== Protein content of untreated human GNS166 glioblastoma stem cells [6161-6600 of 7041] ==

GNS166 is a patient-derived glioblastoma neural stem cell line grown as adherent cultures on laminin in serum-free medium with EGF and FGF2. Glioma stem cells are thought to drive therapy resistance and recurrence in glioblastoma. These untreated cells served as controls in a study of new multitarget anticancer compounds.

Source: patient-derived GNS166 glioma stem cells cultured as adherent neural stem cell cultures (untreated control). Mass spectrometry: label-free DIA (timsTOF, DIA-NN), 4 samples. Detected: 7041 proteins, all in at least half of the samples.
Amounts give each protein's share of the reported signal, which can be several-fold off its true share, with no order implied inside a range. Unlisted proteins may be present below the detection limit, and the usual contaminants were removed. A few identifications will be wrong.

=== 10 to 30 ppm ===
gene_name,description
AAMDC,Mth938 domain-containing protein
ACTR6,Actin-related protein 6
ACYP1,Acylphosphatase-1
ADCK5,Uncharacterized aarF domain-containing protein kinase 5
AKAP10,"A-kinase anchor protein 10, mitochondrial"
AMBRA1,Activating molecule in BECN1-regulated autophagy protein 1
AMN1,Protein AMN1 homolog
ANAPC10,Anaphase-promoting complex subunit 10
ANK2,Ankyrin-2
ANKRD13C,Ankyrin repeat domain-containing protein 13C
ANKRD27,Ankyrin repeat domain-containing protein 27
ANKRD40,Ankyrin repeat domain-containing protein 40
ANKRD44,Serine/threonine-protein phosphatase 6 regulatory ankyrin repeat subunit B
AP4M1,AP-4 complex subunit mu-1
ARID4A,AT-rich interactive domain-containing protein 4A
ARL15,ADP-ribosylation factor-like protein 15
ARMCX4,Armadillo repeat-containing X-linked protein 4
ASB3,Ankyrin repeat and SOCS box protein 3
ASB9,Ankyrin repeat and SOCS box protein 9
ASMTL,Probable bifunctional dTTP/UTP pyrophosphatase/methyltransferase protein
ATP10D,Phospholipid-transporting ATPase VD
ATP7A,Copper-transporting ATPase 1
BAG1,BAG family molecular chaperone regulator 1
BCL9,B-cell CLL/lymphoma 9 protein
BCLAF3,BCLAF1 and THRAP3 family member 3
BET1L,BET1-like protein
BICC1,Protein bicaudal C homolog 1
BID,BH3-interacting domain death agonist
BLTP3B,Bridge-like lipid transfer protein family member 3B
BRIP1,Fanconi anemia group J protein
BTBD10,BTB/POZ domain-containing protein 10
C1orf174,UPF0688 protein C1orf174
C1orf50,Uncharacterized protein C1orf50
C6orf120,UPF0669 protein C6orf120
C6orf47,Uncharacterized protein C6orf47
C9orf78,Splicing factor C9orf78
CACTIN,Splicing factor Cactin
CARNMT1,Carnosine N-methyltransferase
CASTOR2,Cytosolic arginine sensor for mTORC1 subunit 2
CBLL1,E3 ubiquitin-protein ligase Hakai
CBX4,E3 SUMO-protein ligase CBX4
CCDC117,Coiled-coil domain-containing protein 117
CCDC12,Coiled-coil domain-containing protein 12
CCDC14,Coiled-coil domain-containing protein 14
CCDC90B,"Coiled-coil domain-containing protein 90B, mitochondrial"
CCDC91,Coiled-coil domain-containing protein 91
CCDC97,Coiled-coil domain-containing protein 97
CD55,Complement decay-accelerating factor
CD99L2,CD99 antigen-like protein 2
CDS2,Phosphatidate cytidylyltransferase 2
CENATAC,Centrosomal AT-AC splicing factor
CENPL,Centromere protein L
CEP170B,Centrosomal protein of 170 kDa protein B
CEP20,Centrosomal protein 20
CEP83,Centrosomal protein of 83 kDa
CERCAM,Inactive glycosyltransferase 25 family member 3
CETN2,Centrin-2
CFAP97,Cilia- and flagella-associated protein 97
CHCHD6,MICOS complex subunit MIC25
CHST7,Carbohydrate sulfotransferase 7
CHSY1,Chondroitin sulfate synthase 1
CIBAR1,CBY1-interacting BAR domain-containing protein 1
CIZ1,Cip1-interacting zinc finger protein
CLCN5,H(+)/Cl(-) exchange transporter 5
CLSTN1,Calsyntenin-1
COL4A2,Collagen alpha-2(IV) chain
COMMD10,COMM domain-containing protein 10
COMMD5,COMM domain-containing protein 5
CPEB2,Cytoplasmic polyadenylation element-binding protein 2
CPQ,Carboxypeptidase Q
CREBBP,CREB-binding protein
CRY2,Cryptochrome-2
CSTF2T,Cleavage stimulation factor subunit 2 tau variant
CUL9,Cullin-9
CZIB,CXXC motif containing zinc binding protein
DCLK2,Serine/threonine-protein kinase DCLK2
DDO,D-aspartate oxidase
DDR1,Epithelial discoidin domain-containing receptor 1
DDX11L8/DDX12P,Putative ATP-dependent DNA helicase DDX11-like protein 8
DHX40,Probable ATP-dependent RNA helicase DHX40
DIAPH2,Protein diaphanous homolog 2
DIP2C,Disco-interacting protein 2 homolog C
DKK1,Dickkopf-related protein 1
DNAAF2,Protein kintoun
DPYSL5,Dihydropyrimidinase-related protein 5
DSCC1,Sister chromatid cohesion protein DCC1
DVL1/DVL1P1,Segment polarity protein dishevelled homolog DVL-1
DXO,Decapping and exoribonuclease protein
DYNLT1,Dynein light chain Tctex-type 1
E2F4,Transcription factor E2F4
ECM1,Extracellular matrix protein 1
EHD3,EH domain-containing protein 3
EIF4ENIF1,Eukaryotic translation initiation factor 4E transporter
ELAC1,Zinc phosphodiesterase ELAC protein 1
ENGASE,Cytosolic endo-beta-N-acetylglucosaminidase
EPC1,Enhancer of polycomb homolog 1
EPC2,Enhancer of polycomb homolog 2
EPHX2,Bifunctional epoxide hydrolase 2
EPN2,Epsin-2
ERICH1,Glutamate-rich protein 1
ERO1B,ERO1-like protein beta
ESS2,Splicing factor ESS-2 homolog
ETNK1,Ethanolamine kinase 1
EVI5,Ecotropic viral integration site 5 protein homolog
FAM20B,Glycosaminoglycan xylosylkinase
FBXL12,F-box/LRR-repeat protein 12
FEM1B,Protein fem-1 homolog B
FGD1,"FYVE, RhoGEF and PH domain-containing protein 1"
FGD4,"FYVE, RhoGEF and PH domain-containing protein 4"
FMN2,Formin-2
FN1,Fibronectin
FRA10AC1,Protein FRA10AC1
FRMD4A,FERM domain-containing protein 4A
FSD1,Fibronectin type III and SPRY domain-containing protein 1
FZD2,Frizzled-2
GARRE1,Granule associated Rac and RHOG effector protein 1
GBP5,Guanylate-binding protein 5
GIPC2,PDZ domain-containing protein GIPC2
GPATCH4,G patch domain-containing protein 4
GUCY1B1,Guanylate cyclase soluble subunit beta-1
HABP4,Intracellular hyaluronan-binding protein 4
HEMK2,Methyltransferase HEMK2
HERPUD1,Homocysteine-responsive endoplasmic reticulum-resident ubiquitin-like domain member 1 protein
HES1,Transcription factor HES-1
HJURP,Holliday junction recognition protein
HMG20B,SWI/SNF-related matrix-associated actin-dependent regulator of chromatin subfamily E member 1-related
IFIT3,Interferon-induced protein with tetratricopeptide repeats 3
ILRUN,Protein ILRUN
IRS1,Insulin receptor substrate 1
ISCA1,"Iron-sulfur cluster assembly 1 homolog, mitochondrial"
ITGA4,Integrin alpha-4
ITGB3,Integrin beta-3
JADE3,Protein Jade-3
JMJD7,Bifunctional peptidase and (3S)-lysyl hydroxylase JMJD7
JMY,Junction-mediating and -regulatory protein
JPH1,Junctophilin-1
KATNAL1,Katanin p60 ATPase-containing subunit A-like 1
KBTBD4,Kelch repeat and BTB domain-containing protein 4
KDM2B,Lysine-specific demethylase 2B
KDM5A,Lysine-specific demethylase 5A
KLHDC2,Kelch domain-containing protein 2
KLHL26,Kelch-like protein 26
KMT2B,Histone-lysine N-methyltransferase 2B
LARP6,La-related protein 6
LIN37,Protein lin-37 homolog
LRRC42,Leucine-rich repeat-containing protein 42
LSM1,U6 snRNA-associated Sm-like protein LSm1
LYN,Tyrosine-protein kinase Lyn
LZTR1,Leucine-zipper-like transcriptional regulator 1
MACIR,Macrophage immunometabolism regulator
MAGI1,"Membrane-associated guanylate kinase, WW and PDZ domain-containing protein 1"
MAN1A1,"Mannosyl-oligosaccharide 1,2-alpha-mannosidase IA"
MANBA,Beta-mannosidase
MAP3K1,Mitogen-activated protein kinase kinase kinase 1
MAPK12,Mitogen-activated protein kinase 12
MAPK8,Mitogen-activated protein kinase 8
MAPKAP1,Target of rapamycin complex 2 subunit MAPKAP1
MAST3,Microtubule-associated serine/threonine-protein kinase 3
MASTL,Serine/threonine-protein kinase greatwall
MCM10,Protein MCM10 homolog
MCOLN1,Mucolipin-1
MED10,Mediator of RNA polymerase II transcription subunit 10
MED13L,Mediator of RNA polymerase II transcription subunit 13-like
MFAP3,Microfibril-associated glycoprotein 3
MGAT4B,"Alpha-1,3-mannosyl-glycoprotein 4-beta-N-acetylglucosaminyltransferase B"
MIDEAS,Mitotic deacetylase-associated SANT domain protein
MIEF1,Mitochondrial dynamics protein MIEF1
MLF2,Myeloid leukemia factor 2
MMP14,Matrix metalloproteinase-14
MND1,Meiotic nuclear division protein 1 homolog
MPC1,Mitochondrial pyruvate carrier 1
MRPL42,Large ribosomal subunit protein mL42
MRTFA,Myocardin-related transcription factor A
MTRES1,Mitochondrial transcription rescue factor 1
MYO5B,Unconventional myosin-Vb
NADK,NAD kinase
NAT1,Arylamine N-acetyltransferase 1
NBEA,Neurobeachin
NBR1,Next to BRCA1 gene 1 protein
NDST1,Bifunctional heparan sulfate N-deacetylase/N-sulfotransferase 1
NDUFA2,NADH dehydrogenase [ubiquinone] 1 alpha subcomplex subunit 2
NEBL,Nebulette
NECTIN3,Nectin-3
NEK4,Serine/threonine-protein kinase Nek4
NF1,Neurofibromin
NFKBIL1,NF-kappa-B inhibitor-like protein 1
NGRN,Neugrin
NKAP,NF-kappa-B-activating protein
NLRP2,"NACHT, LRR and PYD domains-containing protein 2"
NME6,Nucleoside diphosphate kinase 6
NMRK1,Nicotinamide riboside kinase 1
NOMO2,BOS complex subunit NOMO2
NOS1AP,Carboxyl-terminal PDZ ligand of neuronal nitric oxide synthase protein
NR2C2,Nuclear receptor subfamily 2 group C member 2
NTAQ1,Protein N-terminal glutamine amidohydrolase
NUAK2,NUAK family SNF1-like kinase 2
NXT1,NTF2-related export protein 1
OCLN,Occludin
OPHN1,Oligophrenin-1
ORC1,Origin recognition complex subunit 1
OSBPL1A,Oxysterol-binding protein-related protein 1
OTUD3,OTU domain-containing protein 3
OXNAD1,Oxidoreductase NAD-binding domain-containing protein 1
OXR1,Oxidation resistance protein 1
PAK3,Serine/threonine-protein kinase PAK 3
PCSK1N,ProSAAS
PDE6D,"Retinal rod rhodopsin-sensitive cGMP 3',5'-cyclic phosphodiesterase subunit delta"
PEDS1,Plasmanylethanolamine desaturase 1
PHF10,PHD finger protein 10
PHF21A,PHD finger protein 21A
PHLDB3,Pleckstrin homology-like domain family B member 3
PHYHIPL,Phytanoyl-CoA hydroxylase-interacting protein-like
PIBF1,Progesterone-induced-blocking factor 1
PICK1,PRKCA-binding protein
PIGX,"GPI alpha-1,4-mannosyltransferase I, stabilizing subunit"
POLR3G,DNA-directed RNA polymerase III subunit RPC7
PPM1L,Protein phosphatase 1L
PPP1R14B,Protein phosphatase 1 regulatory subunit 14B
PPP1R37,Protein phosphatase 1 regulatory subunit 37
PPP2R5B,Serine/threonine-protein phosphatase 2A 56 kDa regulatory subunit beta isoform
PRAG1,Inactive tyrosine-protein kinase PRAG1
PRICKLE2,Prickle-like protein 2
PRKCE,Protein kinase C epsilon type
PRPF18,Pre-mRNA-splicing factor 18
PRPF39,Pre-mRNA-processing factor 39
PRR36,Proline-rich protein 36
PSMC3IP,Homologous-pairing protein 2 homolog
PSME3IP1,PSME3-interacting protein
PTOV1,Prostate tumor-overexpressed gene 1 protein
PTPN3,Tyrosine-protein phosphatase non-receptor type 3
PTX3,Pentraxin-related protein PTX3
PWWP2A,PWWP domain-containing protein 2A
QSOX1,Sulfhydryl oxidase 1
R3HDM1,R3H domain-containing protein 1
RAB30,Ras-related protein Rab-30
RAD17,Cell cycle checkpoint protein RAD17
RASA2,Ras GTPase-activating protein 2
RBL1,Retinoblastoma-like protein 1
REEP1,Receptor expression-enhancing protein 1
REL,Proto-oncogene c-Rel
RFLNB,Refilin-B
RFX5,DNA-binding protein RFX5
RGPD5,RANBP2-like and GRIP domain-containing protein 5/6
RGS7,Regulator of G-protein signaling 7
RLF,Zinc finger protein Rlf
RNASEH2C,Ribonuclease H2 subunit C
RNF169,E3 ubiquitin-protein ligase RNF169
RNF34,E3 ubiquitin-protein ligase RNF34
ROBO1,Roundabout homolog 1
RPE,Ribulose-phosphate 3-epimerase
RPGR,X-linked retinitis pigmentosa GTPase regulator
RPS19BP1,Active regulator of SIRT1
RPS6KC1,Ribosomal protein S6 kinase delta-1
RSBN1L,Lysine-specific demethylase RSBN1L
SATB2,DNA-binding protein SATB2
SDF2,Stromal cell-derived factor 2
SECISBP2L,Selenocysteine insertion sequence-binding protein 2-like
SENP2,Sentrin-specific protease 2
SENP5,Sentrin-specific protease 5
SEPTIN4,Septin-4
SERINC5,Serine incorporator 5
SESN3,Sestrin-3
SESTD1,SEC14 domain and spectrin repeat-containing protein 1
SFR1,Swi5-dependent recombination DNA repair protein 1 homolog
SGCB,Beta-sarcoglycan
SH3PXD2A,SH3 and PX domain-containing protein 2A
SKP2,S-phase kinase-associated protein 2
SLC25A38,Mitochondrial glycine transporter
SLC38A2,Sodium-coupled neutral amino acid symporter 2
SLC39A13,Zinc transporter ZIP13
SLC66A3,Solute carrier family 66 member 3
SLC7A6OS,Probable RNA polymerase II nuclear localization protein SLC7A6OS
SLC9A1,Sodium/hydrogen exchanger 1
SLU7,Pre-mRNA-splicing factor SLU7
SLX4,Structure-specific endonuclease subunit SLX4
SNX11,Sorting nexin-11
SP1,Transcription factor Sp1
SPATA20,Spermatogenesis-associated protein 20
SPG7,Mitochondrial inner membrane m-AAA protease component paraplegin
SPHK2,Sphingosine kinase 2
SPICE1,Spindle and centriole-associated protein 1
SREBF1,Sterol regulatory element-binding protein 1
SREBF2,Sterol regulatory element-binding protein 2
SRXN1,Sulfiredoxin-1
STX2,Syntaxin-2
SUCO,SUN domain-containing ossification factor
SVIP,Small VCP/p97-interacting protein
SYT11,Synaptotagmin-11
TAF8,Transcription initiation factor TFIID subunit 8
TASOR2,Protein TASOR 2
TBCEL,Tubulin-specific chaperone cofactor E-like protein
TBPL1,TATA box-binding protein-like 1
TCEAL4,Transcription elongation factor A protein-like 4
TCF12,Transcription factor 12
TCF20,Transcription factor 20
TFEB,Transcription factor EB
TFPI2,Tissue factor pathway inhibitor 2
TGFB1,Transforming growth factor beta-1 proprotein
TIFA,TRAF-interacting protein with FHA domain-containing protein A
TMEM129,E3 ubiquitin-protein ligase TM129
TMEM168,Transmembrane protein 168
TNFAIP8,Tumor necrosis factor alpha-induced protein 8
TNRC6A,Trinucleotide repeat-containing gene 6A protein
TPGS1,Tubulin polyglutamylase complex subunit 1
TRIM35,E3 ubiquitin-protein ligase TRIM35
TRPM4,Transient receptor potential cation channel subfamily M member 4
TSEN2,tRNA-splicing endonuclease subunit Sen2
TWNK,Twinkle mtDNA helicase
TXN2,"Thioredoxin, mitochondrial"
TXNIP,Thioredoxin-interacting protein
TYSND1,Peroxisomal leader peptide-processing protease
TYW3,tRNA wybutosine-synthesizing protein 3 homolog
UBL5,Ubiquitin-like protein 5
USP1,Ubiquitin carboxyl-terminal hydrolase 1
VAMP4,Vesicle-associated membrane protein 4
VANGL1,Vang-like protein 1
VARS2,"Valine--tRNA ligase, mitochondrial"
VPS13B,Intermembrane lipid transfer protein VPS13B
WDR19,WD repeat-containing protein 19
WDR35,WD repeat-containing protein 35
WDR37,WD repeat-containing protein 37
XPA,DNA repair protein complementing XP-A cells
YJU2,Splicing factor YJU2
ZBTB7A,Zinc finger and BTB domain-containing protein 7A
ZC3H12C,Probable ribonuclease ZC3H12C
ZCCHC14,Zinc finger CCHC domain-containing protein 14
ZDHHC12,Palmitoyltransferase ZDHHC12
ZDHHC18,Palmitoyltransferase ZDHHC18
ZDHHC4,Palmitoyltransferase ZDHHC4
ZMIZ2,Zinc finger MIZ domain-containing protein 2
ZNF491,Zinc finger protein 491
ZNF672,Zinc finger protein 672
ZNF829,Zinc finger protein 829
ZWINT,Outer kinetochore KNL1 complex subunit ZWINT
ZZZ3,ZZ-type zinc finger-containing protein 3

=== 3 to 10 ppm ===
gene_name,description
ABTB2,Ankyrin repeat and BTB/POZ domain-containing protein 2
ALKBH1,Nucleic acid dioxygenase ALKBH1
ANKIB1,Ankyrin repeat and IBR domain-containing protein 1
ARK2N,Protein ARK2N
ARL14EP,ARL14 effector protein
ARL4C,ADP-ribosylation factor-like protein 4C
ATF6B,Cyclic AMP-dependent transcription factor ATF-6 beta
BICRA,BRD4-interacting chromatin-remodeling complex-associated protein
BLOC1S4,Biogenesis of lysosome-related organelles complex 1 subunit 4
CA13,Carbonic anhydrase 13
CCDC28B,Coiled-coil domain-containing protein 28B
CCNE2,G1/S-specific cyclin-E2
CCNYL1,Cyclin-Y-like protein 1
CDKL5,Cyclin-dependent kinase-like 5
CENPT,Centromere protein T
CERS4,Ceramide synthase 4
CHST6,Carbohydrate sulfotransferase 6
CLYBL,"Citramalyl-CoA lyase, mitochondrial"
CMC2,COX assembly mitochondrial protein 2 homolog
DCAF16,DDB1- and CUL4-associated factor 16
DIS3L2,DIS3-like exonuclease 2
ELOVL6,Very long chain fatty acid elongase 6
EPHB3,Ephrin type-B receptor 3
ERN1,Serine/threonine-protein kinase/endoribonuclease IRE1
FAM110A,Protein FAM110A
FBXO11,F-box only protein 11
GATC,"Glutamyl-tRNA(Gln) amidotransferase subunit C, mitochondrial"
GEMIN2,Gem-associated protein 2
GLRX,Glutaredoxin-1
HYAL2,Hyaluronidase-2
IFT81,Intraflagellar transport protein 81 homolog
INO80B,INO80 complex subunit B
KHDC4,KH homology domain-containing protein 4
KIF1C,Kinesin-like protein KIF1C
KLHL25,Kelch-like protein 25
KMT5A,N-lysine methyltransferase KMT5A
MAX,Protein max
METTL6,tRNA N(3)-cytidine methyltransferase METTL6
MGRN1,E3 ubiquitin-protein ligase MGRN1
MIB2,E3 ubiquitin-protein ligase MIB2
MINDY1,Ubiquitin carboxyl-terminal hydrolase MINDY-1
MINK1,Misshapen-like kinase 1
MKRN1,E3 ubiquitin-protein ligase makorin-1
MMAA,"Methylmalonic aciduria type A protein, mitochondrial"
MTHFR,Methylenetetrahydrofolate reductase (NADPH)
MTHFSD,Methenyltetrahydrofolate synthase domain-containing protein
NCCRP1,F-box only protein 50
NCOA7,Nuclear receptor coactivator 7
NID1,Nidogen-1
NIPA1,Magnesium transporter NIPA1
NUDT18,8-oxo-dGDP phosphatase NUDT18
NUF2,Kinetochore protein Nuf2
OASL,2'-5'-oligoadenylate synthase-like protein
OMA1,"Metalloendopeptidase OMA1, mitochondrial"
PAIP2,Polyadenylate-binding protein-interacting protein 2
PAM16,Mitochondrial import inner membrane translocase subunit TIM16
PDCD7,Programmed cell death protein 7
PDK2,"[Pyruvate dehydrogenase (acetyl-transferring)] kinase isozyme 2, mitochondrial"
PEX12,Peroxisome assembly protein 12
PEX13,Peroxisomal membrane protein PEX13
PINX1,PIN2/TERF1-interacting telomerase inhibitor 1
PLXNA2,Plexin-A2
PRMT9,Protein arginine N-methyltransferase 9
RAB28,Ras-related protein Rab-28
RAB42,Ras-related protein Rab-42
RBCK1,RanBP-type and C3HC4-type zinc finger-containing protein 1
RECK,Reversion-inducing cysteine-rich protein with Kazal motifs
RECQL5,ATP-dependent DNA helicase Q5
RPS6KA5,Ribosomal protein S6 kinase alpha-5
RYBP,RING1 and YY1-binding protein
SCLY,Selenocysteine lyase
SDC4,Syndecan-4
SDE2,Splicing regulator SDE2
SEPTIN6,Septin-6
SERGEF,Secretion-regulating guanine nucleotide exchange factor
SETMAR,Histone-lysine N-methyltransferase SETMAR
SFT2D2,Vesicle transport protein SFT2B
SLC11A2,Natural resistance-associated macrophage protein 2
SLC25A44,Solute carrier family 25 member 44
SLC39A10,Zinc transporter ZIP10
SORBS1,Sorbin and SH3 domain-containing protein 1
SPG11,Spatacsin
SPIN4,Spindlin-4
STIL,SCL-interrupting locus protein
TAF10,Transcription initiation factor TFIID subunit 10
TANK,TRAF family member-associated NF-kappa-B activator
TBCK,TBC domain-containing protein kinase-like protein
TIMM21,Mitochondrial import inner membrane translocase subunit Tim21
TMEM102,Transmembrane protein 102
TMEM50A,Transmembrane protein 50A
TRIM62,E3 ubiquitin-protein ligase TRIM62
TTC8,Tetratricopeptide repeat protein 8
TUBGCP6,Gamma-tubulin complex component 6
TUT1,Speckle targeted PIP5K1A-regulated poly(A) polymerase
UNK,RING finger protein unkempt homolog
USP3,Ubiquitin carboxyl-terminal hydrolase 3
VMA22,Vacuolar ATPase assembly protein VMA22
WWTR1,WW domain-containing transcription regulator protein 1
ZCCHC17,Zinc finger CCHC domain-containing protein 17
ZDHHC17,Palmitoyltransferase ZDHHC17
ZHX3,Zinc fingers and homeoboxes protein 3
ZNF317,Zinc finger protein 317
ZNF574,Zinc finger protein 574
ZNHIT6,Box C/D snoRNA protein 1
ZNRF2,E3 ubiquitin-protein ligase ZNRF2